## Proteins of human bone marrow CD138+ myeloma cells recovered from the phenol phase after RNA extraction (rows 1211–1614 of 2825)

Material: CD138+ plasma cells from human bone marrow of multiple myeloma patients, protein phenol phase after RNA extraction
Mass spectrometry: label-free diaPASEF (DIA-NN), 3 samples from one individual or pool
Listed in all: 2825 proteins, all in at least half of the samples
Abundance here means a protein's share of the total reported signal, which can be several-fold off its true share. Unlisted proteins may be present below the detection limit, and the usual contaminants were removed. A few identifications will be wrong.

gene	protein	abundance (ppm)
HGS	Hepatocyte growth factor-regulated tyrosine kinase substrate	110
AFM	Afamin	110
EIF3E	Eukaryotic translation initiation factor 3 subunit E	110
BID	BH3-interacting domain death agonist	110
TKFC	Triokinase/FMN cyclase	110
QARS1	Glutamine--tRNA ligase	110
ACAP2	Arf-GAP with coiled-coil, ANK repeat and PH domain-containing protein 2	110
ANXA7	Annexin A7	110
PFDN6	Prefoldin subunit 6	110
SEC23IP	SEC23-interacting protein	110
DENR	Density-regulated protein	110
A1BG	Alpha-1B-glycoprotein	110
RANBP2	E3 SUMO-protein ligase RanBP2	110
ATOX1	Copper transport protein ATOX1	110
PSMD6	26S proteasome non-ATPase regulatory subunit 6	110
PMPCB	Mitochondrial-processing peptidase subunit beta	110
COA3	Cytochrome c oxidase assembly factor 3 homolog, mitochondrial	110
RAB5C	Ras-related protein Rab-5C	110
HDDC2	5'-deoxynucleotidase HDDC2	110
POLR2J2	DNA-directed RNA polymerase II subunit RPB11-b1	110
USP5	Ubiquitin carboxyl-terminal hydrolase 5	110
OSBPL10	Oxysterol-binding protein-related protein 10	110
SNX3	Sorting nexin-3	110
PSMD3	26S proteasome non-ATPase regulatory subunit 3	110
MAP2K2	Dual specificity mitogen-activated protein kinase kinase 2	110
NUP35	Nucleoporin NUP35	110
AVEN	Cell death regulator Aven	110
HMOX2	Heme oxygenase 2	100
TCERG1	Transcription elongation regulator 1	100
RAE1	mRNA export factor RAE1	100
COG1	Conserved oligomeric Golgi complex subunit 1	100
ADD1	Alpha-adducin	100
CPOX	Oxygen-dependent coproporphyrinogen-III oxidase, mitochondrial	100
PAXX	Protein PAXX	100
FNBP1	Formin-binding protein 1	100
TXLNA	Alpha-taxilin	100
PRPF6	Pre-mRNA-processing factor 6	100
HSDL2	Hydroxysteroid dehydrogenase-like protein 2	100
ALAD	Delta-aminolevulinic acid dehydratase	100
MRPS31	Small ribosomal subunit protein mS31	100
MAP1B	Microtubule-associated protein 1B	100
TRAM1	Translocating chain-associated membrane protein 1	100
PGD	6-phosphogluconate dehydrogenase, decarboxylating	100
IK	Protein Red	100
PMM2	Phosphomannomutase 2	100
NUP50	Nuclear pore complex protein Nup50	100
MRPS22	Small ribosomal subunit protein mS22	100
CCDC6	Coiled-coil domain-containing protein 6	100
ATP6V1A	V-type proton ATPase catalytic subunit A	100
MSI2	RNA-binding protein Musashi homolog 2	100
MAN1A2	Mannosyl-oligosaccharide 1,2-alpha-mannosidase IB	100
VPS35L	VPS35 endosomal protein-sorting factor-like	100
PTBP3	Polypyrimidine tract-binding protein 3	100
CIAO2A	Cytosolic iron-sulfur assembly component 2A	100
TXNDC11	Thioredoxin domain-containing protein 11	100
MCU	Calcium uniporter protein, mitochondrial	100
VAT1	Synaptic vesicle membrane protein VAT-1 homolog	100
FAM120A	Constitutive coactivator of PPAR-gamma-like protein 1	100
STX5	Syntaxin-5	100
GNB2	Guanine nucleotide-binding protein G(I)/G(S)/G(T) subunit beta-2	100
GP9	Platelet glycoprotein IX	100
CD40	Tumor necrosis factor receptor superfamily member 5	100
MRPL46	Large ribosomal subunit protein mL46	100
TBL1XR1	F-box-like/WD repeat-containing protein TBL1XR1	100
EPB41	Protein 4.1	100
ATL3	Atlastin-3	100
DDX23	Probable ATP-dependent RNA helicase DDX23	100
HBG1	Hemoglobin subunit gamma-1	100
NAA50	N-alpha-acetyltransferase 50	99
SERPINA1	Alpha-1-antitrypsin	99
FCN1	Ficolin-1	99
RSL1D1	Ribosomal L1 domain-containing protein 1	99
HDDC3	Guanosine-3',5'-bis(diphosphate) 3'-pyrophosphohydrolase MESH1	99
ZNF22	Zinc finger protein 22	99
NHERF2	Na(+)/H(+) exchange regulatory cofactor NHE-RF2	99
EDEM3	ER degradation-enhancing alpha-mannosidase-like protein 3	99
TRADD	Tumor necrosis factor receptor type 1-associated DEATH domain protein	99
NAPRT	Nicotinate phosphoribosyltransferase	99
SEC24B	Protein transport protein Sec24B	99
SH3BP1	SH3 domain-binding protein 1	99
SMARCC2	SWI/SNF complex subunit SMARCC2	98
DDX1	ATP-dependent RNA helicase DDX1	98
DNPEP	Aspartyl aminopeptidase	98
GTF2F2	General transcription factor IIF subunit 2	98
BIN2	Bridging integrator 2	98
SMC1A	Structural maintenance of chromosomes protein 1A	98
SLC35E1	Solute carrier family 35 member E1	98
APMAP	Adipocyte plasma membrane-associated protein	98
MTHFD2	Bifunctional methylenetetrahydrofolate dehydrogenase/cyclohydrolase, mitochondrial	98
CORO7	Coronin-7	98
CDA	Cytidine deaminase	98
NNT	NAD(P) transhydrogenase, mitochondrial	97
PYM1	Partner of Y14 and mago	97
ARHGAP45	Rho GTPase-activating protein 45	97
AK1	Adenylate kinase isoenzyme 1	97
POLR2A	DNA-directed RNA polymerase II subunit RPB1	97
EIF3B	Eukaryotic translation initiation factor 3 subunit B	97
CHMP1B	Charged multivesicular body protein 1b	96
ATP6V1E1	V-type proton ATPase subunit E 1	96
ZCCHC8	Zinc finger CCHC domain-containing protein 8	96
CHCHD6	MICOS complex subunit MIC25	96
MRPS14	Small ribosomal subunit protein uS14m	96
TCEA1	Transcription elongation factor A protein 1	96
CDC5L	Cell division cycle 5-like protein	96
LYN	Tyrosine-protein kinase Lyn	95
SH3KBP1	SH3 domain-containing kinase-binding protein 1	95
WIPF1	WAS/WASL-interacting protein family member 1	95
ISOC2	Isochorismatase domain-containing protein 2	95
SEC24D	Protein transport protein Sec24D	95
RAD50	DNA repair protein RAD50	95
ATXN2L	Ataxin-2-like protein	94
PRCP	Lysosomal Pro-X carboxypeptidase	94
MRPL14	Large ribosomal subunit protein uL14m	94
FKBP5	Peptidyl-prolyl cis-trans isomerase FKBP5	94
DPP3	Dipeptidyl peptidase 3	94
ADK	Adenosine kinase	94
AGFG1	Arf-GAP domain and FG repeat-containing protein 1	94
EMC2	ER membrane protein complex subunit 2	94
DLST	Dihydrolipoyllysine-residue succinyltransferase component of 2-oxoglutarate dehydrogenase complex, mitochondrial	94
SPARC	SPARC	93
BST2	Bone marrow stromal antigen 2	93
TOMM70	Mitochondrial import receptor subunit TOM70	93
MRPL13	Large ribosomal subunit protein uL13m	93
PPM1G	Protein phosphatase 1G	93
DCTN1	Dynactin subunit 1	93
CEACAM1	Cell adhesion molecule CEACAM1	93
CMC2	COX assembly mitochondrial protein 2 homolog	93
CD2BP2	CD2 antigen cytoplasmic tail-binding protein 2	93
DNM1L	Dynamin-1-like protein	93
ENY2	Transcription and mRNA export factor ENY2	93
FIP1L1	Pre-mRNA 3'-end-processing factor FIP1	93
MCCC2	Methylcrotonoyl-CoA carboxylase beta chain, mitochondrial	92
CLNS1A	Methylosome subunit pICln	92
ASNS	Asparagine synthetase [glutamine-hydrolyzing]	92
HABP2	Factor VII-activating protease	92
SGTA	Small glutamine-rich tetratricopeptide repeat-containing protein alpha	92
WASF2	Actin-binding protein WASF2	92
RING1	E3 ubiquitin-protein ligase RING1	92
RAB10	Ras-related protein Rab-10	92
NUP107	Nuclear pore complex protein Nup107	91
SPAG9	C-Jun-amino-terminal kinase-interacting protein 4	91
CNOT3	CCR4-NOT transcription complex subunit 3	91
ATAD3A	ATPase family AAA domain-containing protein 3A	91
MDP1	Magnesium-dependent phosphatase 1	91
AP1B1	AP-1 complex subunit beta-1	91
ADSS2	Adenylosuccinate synthetase isozyme 2	91
SON	Protein SON	90
DOCK2	Dedicator of cytokinesis protein 2	90
RANBP3	Ran-binding protein 3	90
RBP1	Retinol-binding protein 1	90
CNPY4	Protein canopy homolog 4	90
TMF1	TATA element modulatory factor	90
RWDD1	RWD domain-containing protein 1	90
CARMIL1	F-actin-uncapping protein LRRC16A	90
FLOT2	Flotillin-2	89
ABI1	Abl interactor 1	89
AKT1S1	Proline-rich AKT1 substrate 1	89
ALG5	Dolichyl-phosphate beta-glucosyltransferase	89
ZC3H11A	Zinc finger CCCH domain-containing protein 11A	89
CIAPIN1	Anamorsin	89
UBL5	Ubiquitin-like protein 5	88
NMT1	Glycylpeptide N-tetradecanoyltransferase 1	88
BOP1	Ribosome biogenesis protein BOP1	88
UFM1	Ubiquitin-fold modifier 1	88
MAT2A	S-adenosylmethionine synthase isoform type-2	88
PSMC5	26S proteasome regulatory subunit 8	88
SQSTM1	Sequestosome-1	88
MICAL1	[F-actin]-monooxygenase MICAL1	88
NUP93	Nuclear pore complex protein Nup93	88
ERGIC3	Endoplasmic reticulum-Golgi intermediate compartment protein 3	87
MRPS18A	Large ribosomal subunit protein mL66	87
SNX12	Sorting nexin-12	87
SPATS2	Spermatogenesis-associated serine-rich protein 2	87
SNX6	Sorting nexin-6	87
FEN1	Flap endonuclease 1	87
LARS1	Leucine--tRNA ligase, cytoplasmic	87
USE1	Vesicle transport protein USE1	87
PKN1	Serine/threonine-protein kinase N1	87
MRPS28	Small ribosomal subunit protein bS1m	87
GSPT2	Eukaryotic peptide chain release factor GTP-binding subunit ERF3B	86
VAMP3	Vesicle-associated membrane protein 3	86
NUTF2	Nuclear transport factor 2	86
PPIG	Peptidyl-prolyl cis-trans isomerase G	86
COPB1	Coatomer subunit beta	86
MRPS7	Small ribosomal subunit protein uS7m	86
ETFDH	Electron transfer flavoprotein-ubiquinone oxidoreductase, mitochondrial	86
SAFB2	Scaffold attachment factor B2	86
TF	Serotransferrin	86
NUDT5	ADP-sugar pyrophosphatase	86
OGDH	2-oxoglutarate dehydrogenase complex component E1	86
AIFM1	Apoptosis-inducing factor 1, mitochondrial	86
CSTB	Cystatin-B	86
EIF1AY	Eukaryotic translation initiation factor 1A, Y-chromosomal	86
TXN2	Thioredoxin, mitochondrial	85
FKBP7	Peptidyl-prolyl cis-trans isomerase FKBP7	85
SELENOK	Selenoprotein K	85
XRN1	5'-3' exoribonuclease 1	85
TTLL12	Tubulin--tyrosine ligase-like protein 12	85
IMPDH2	Inosine-5'-monophosphate dehydrogenase 2	85
PSMB1	Proteasome subunit beta type-1	85
GRPEL1	GrpE protein homolog 1, mitochondrial	85
CCDC9	Coiled-coil domain-containing protein 9	85
IARS2	Isoleucine--tRNA ligase, mitochondrial	85
NBEA	Neurobeachin	85
FGFR1OP2	FGFR1 oncogene partner 2	85
GPRIN3	G protein-regulated inducer of neurite outgrowth 3	84
PGLS	6-phosphogluconolactonase	84
TCP1	T-complex protein 1 subunit alpha	84
CISD2	CDGSH iron-sulfur domain-containing protein 2	84
UCHL3	Ubiquitin carboxyl-terminal hydrolase isozyme L3	84
BCAS2	Pre-mRNA-splicing factor SPF27	83
SMAP	Small acidic protein	83
P4HA1	Prolyl 4-hydroxylase subunit alpha-1	83
LARP4B	La-related protein 4B	83
ITGB2	Integrin beta-2	83
LSS	Lanosterol synthase	83
TCF25	Ribosome quality control complex subunit TCF25	83
SRP72	Signal recognition particle subunit SRP72	83
DNAJC8	DnaJ homolog subfamily C member 8	83
TAP2	Antigen peptide transporter 2	83
SRSF11	Serine/arginine-rich splicing factor 11	83
MRPL58	Large ribosomal subunit protein mL62	83
PLEKHF2	Pleckstrin homology domain-containing family F member 2	83
ADD3	Gamma-adducin	83
EML3	Echinoderm microtubule-associated protein-like 3	82
LNPEP	Leucyl-cystinyl aminopeptidase	82
FLOT1	Flotillin-1	82
RAB21	Ras-related protein Rab-21	82
LSM12	Protein LSM12	82
ATP5MG	ATP synthase F(0) complex subunit g, mitochondrial	82
DNAJC19	Mitochondrial import inner membrane translocase subunit TIM14	82
RAC1	Ras-related C3 botulinum toxin substrate 1	82
HSPH1	Heat shock protein 105 kDa	82
MRPS5	Small ribosomal subunit protein uS5m	82
MAPRE2	Microtubule-associated protein RP/EB family member 2	82
PDE12	2',5'-phosphodiesterase 12	82
CD2AP	CD2-associated protein	82
RCSD1	CapZ-interacting protein	82
CERS2	Ceramide synthase 2	82
EDC4	Enhancer of mRNA-decapping protein 4	82
H2AX	Histone H2AX	81
ABHD11	sn-1-specific diacylglycerol lipase ABHD11	81
RAB11A	Ras-related protein Rab-11A	81
NDUFS7	NADH dehydrogenase [ubiquinone] iron-sulfur protein 7, mitochondrial	81
MRPL17	Large ribosomal subunit protein bL17m	81
TBC1D15	TBC1 domain family member 15	81
GOLGA3	Golgin subfamily A member 3	81
GRIPAP1	GRIP1-associated protein 1	81
MARCKS	Myristoylated alanine-rich C-kinase substrate	81
OS9	Protein OS-9	81
BSDC1	BSD domain-containing protein 1	81
MPIG6B	Megakaryocyte and platelet inhibitory receptor G6b	81
PCNA	Proliferating cell nuclear antigen	81
MTHFD1	C-1-tetrahydrofolate synthase, cytoplasmic	81
EPS15	Epidermal growth factor receptor substrate 15	80
SLC3A2	Amino acid transporter heavy chain SLC3A2	80
SEPHS1	Selenide, water dikinase 1	80
STS	Steryl-sulfatase	80
OGFR	Opioid growth factor receptor	80
ARHGAP25	Rho GTPase-activating protein 25	80
DYNC1H1	Cytoplasmic dynein 1 heavy chain 1	80
CPSF6	Cleavage and polyadenylation specificity factor subunit 6	80
MRPL32	Large ribosomal subunit protein bL32m	80
RRP9	U3 small nucleolar RNA-interacting protein 2	80
MEF2C	Myocyte-specific enhancer factor 2C	80
UFL1	E3 UFM1-protein ligase 1	80
FAM114A1	Protein NOXP20	80
GRN	Progranulin	80
TWF2	Twinfilin-2	80
FNDC3A	Fibronectin type-III domain-containing protein 3A	79
DHX36	ATP-dependent DNA/RNA helicase DHX36	79
CAPRIN1	Caprin-1	79
MRE11	Double-strand break repair protein MRE11	79
S100A6	Protein S100-A6	79
FGF2	Fibroblast growth factor 2	79
SNX1	Sorting nexin-1	79
RBM26	RNA-binding protein 26	78
YTHDC1	YTH domain-containing protein 1	78
EIF2A	Eukaryotic translation initiation factor 2A	78
OTUB1	Ubiquitin thioesterase OTUB1	78
XRCC1	DNA repair protein XRCC1	78
WDR91	WD repeat-containing protein 91	78
PPP2CA	Serine/threonine-protein phosphatase 2A catalytic subunit alpha isoform	78
PPP3CA	Protein phosphatase 3 catalytic subunit alpha	78
VSIR	V-type immunoglobulin domain-containing suppressor of T-cell activation	78
RPN2	Dolichyl-diphosphooligosaccharide--protein glycosyltransferase subunit 2	77
NOP2	28S rRNA (cytosine(4447)-C(5))-methyltransferase	77
SYAP1	Synapse-associated protein 1	77
IFI16	Gamma-interferon-inducible protein 16	77
TRIAP1	TP53-regulated inhibitor of apoptosis 1	77
PPP1R11	E3 ubiquitin-protein ligase PPP1R11	77
RAB8B	Ras-related protein Rab-8B	77
SF3A2	Splicing factor 3A subunit 2	77
MAPK13	Mitogen-activated protein kinase 13	77
FAF2	FAS-associated factor 2	76
TOMM22	Mitochondrial import receptor subunit TOM22 homolog	76
BLMH	Bleomycin hydrolase	76
ITPRID2	Protein ITPRID2	76
FCGR3A	Low affinity immunoglobulin gamma Fc region receptor III-A	76
IGHG3	Immunoglobulin heavy constant gamma 3	76
SUPT16H	FACT complex subunit SPT16	76
SRP68	Signal recognition particle subunit SRP68	76
MTHFD1L	Monofunctional C1-tetrahydrofolate synthase, mitochondrial	76
GP1BA	Platelet glycoprotein Ib alpha chain	76
PFDN5	Prefoldin subunit 5	76
CCAR2	Cell cycle and apoptosis regulator protein 2	76
APRT	Adenine phosphoribosyltransferase	76
OXCT1	Succinyl-CoA:3-ketoacid coenzyme A transferase 1, mitochondrial	76
CLC	Galectin-10	76
M6PR	Cation-dependent mannose-6-phosphate receptor	76
LRRFIP1	Leucine-rich repeat flightless-interacting protein 1	76
VPS13C	Intermembrane lipid transfer protein VPS13C	75
SMARCA2	SWI/SNF-related matrix-associated actin-dependent regulator of chromatin subfamily A member 2	75
NFS1	Cysteine desulfurase	75
SRSF5	Serine/arginine-rich splicing factor 5	75
GIGYF2	GRB10-interacting GYF protein 2	75
EIF2AK2	Interferon-induced, double-stranded RNA-activated protein kinase	75
HMCES	Abasic site processing protein HMCES	75
OPA1	Dynamin-like GTPase OPA1, mitochondrial	75
CYP20A1	Cytochrome P450 20A1	75
DDA1	DET1- and DDB1-associated protein 1	75
PPIL3	Peptidyl-prolyl cis-trans isomerase-like 3	74
PIN1	Peptidyl-prolyl cis-trans isomerase NIMA-interacting 1	74
GGACT	Gamma-glutamylaminecyclotransferase	74
CAMK2D	Calcium/calmodulin-dependent protein kinase type II subunit delta	74
MRPL49	Large ribosomal subunit protein mL49	74
VPS4A	Vacuolar protein sorting-associated protein 4A	74
MRPL52	Large ribosomal subunit protein mL52	74
RBM4	RNA-binding protein 4	74
PRKACA	cAMP-dependent protein kinase catalytic subunit alpha	74
ARHGAP4	Rho GTPase-activating protein 4	74
SMARCE1	SWI/SNF-related matrix-associated actin-dependent regulator of chromatin subfamily E member 1	74
CBX1	Chromobox protein homolog 1	73
FABP5	Fatty acid-binding protein 5	73
ILF2	Interleukin enhancer-binding factor 2	73
STRN	Striatin	73
SH2B2	SH2B adapter protein 2	73
SSNA1	Microtubule nucleation factor SSNA1	73
TMEM214	Transmembrane protein 214	73
RAB14	Ras-related protein Rab-14	73
AP3B1	AP-3 complex subunit beta-1	73
METAP1	Methionine aminopeptidase 1	73
CRYZ	Quinone oxidoreductase	73
NDUFV3	NADH dehydrogenase [ubiquinone] flavoprotein 3, mitochondrial	73
ZNF787	Zinc finger protein 787	73
NUP153	Nuclear pore complex protein Nup153	72
ITGAM	Integrin alpha-M	72
STK10	Serine/threonine-protein kinase 10	72
MAN1A1	Mannosyl-oligosaccharide 1,2-alpha-mannosidase IA	72
GBE1	1,4-alpha-glucan-branching enzyme	72
AFTPH	Aftiphilin	72
RALB	Ras-related protein Ral-B	72
ATXN2	Ataxin-2	72
TGOLN2	Trans-Golgi network integral membrane protein 2	72
LSM1	U6 snRNA-associated Sm-like protein LSm1	72
XRN2	5'-3' exoribonuclease 2	72
PEA15	Astrocytic phosphoprotein PEA-15	72
PCYT1A	Choline-phosphate cytidylyltransferase A	72
BZW2	eIF5-mimic protein 1	71
PLG	Plasminogen	71
WTAP	Pre-mRNA-splicing regulator WTAP	71
PLCG2	1-phosphatidylinositol 4,5-bisphosphate phosphodiesterase gamma-2	71
C19orf53	Leydig cell tumor 10 kDa protein homolog	71
CASP3	Caspase-3	71
PITPNB	Phosphatidylinositol transfer protein beta isoform	71
ARHGEF1	Rho guanine nucleotide exchange factor 1	71
DHRS4	Dehydrogenase/reductase SDR family member 4	71
STRAP	Serine-threonine kinase receptor-associated protein	71
DNAJA3	DnaJ homolog subfamily A member 3, mitochondrial	70
CHD4	Chromodomain-helicase-DNA-binding protein 4	70
LY9	T-lymphocyte surface antigen Ly-9	70
ACTN1	Alpha-actinin-1	70
ITGA6	Integrin alpha-6	70
MAP1S	Microtubule-associated protein 1S	70
RAMAC	RNA guanine-N7 methyltransferase activating subunit	70
TP53BP1	TP53-binding protein 1	70
NDUFA13	NADH dehydrogenase [ubiquinone] 1 alpha subcomplex subunit 13	70
ERAP1	Endoplasmic reticulum aminopeptidase 1	70
NCEH1	Neutral cholesterol ester hydrolase 1	70
CRYM	Ketimine reductase mu-crystallin	70
AGMAT	Guanidino acid hydrolase, mitochondrial	70
GTF2F1	General transcription factor IIF subunit 1	70
CAB39	Calcium-binding protein 39	70
ZC3H4	Zinc finger CCCH domain-containing protein 4	70
PRPF4	U4/U6 small nuclear ribonucleoprotein Prp4	70
CS	Citrate synthase, mitochondrial	70
IVD	Isovaleryl-CoA dehydrogenase, mitochondrial	70
ARFGAP1	ADP-ribosylation factor GTPase-activating protein 1	70
ZFAND1	AN1-type zinc finger protein 1	70
MTREX	Exosome RNA helicase MTR4	70
NGLY1	Peptide-N(4)-(N-acetyl-beta-glucosaminyl)asparagine amidase	69
MRPL34	Large ribosomal subunit protein bL34m	69
KPNA3	Importin subunit alpha-4	69
DYNC1LI2	Cytoplasmic dynein 1 light intermediate chain 2	69
SNAPIN	SNARE-associated protein Snapin	69
UBA2	SUMO-activating enzyme subunit 2	69
FAM107B	Protein FAM107B	68
APPL1	DCC-interacting protein 13-alpha	68
FDXR	NADPH:adrenodoxin oxidoreductase, mitochondrial	68
COX17	Cytochrome c oxidase copper chaperone	68
CMC4	Cx9C motif-containing protein 4	68
ECI2	Enoyl-CoA delta isomerase 2	68
GART	Trifunctional purine biosynthetic protein adenosine-3	68
CTBS	Di-N-acetylchitobiase	68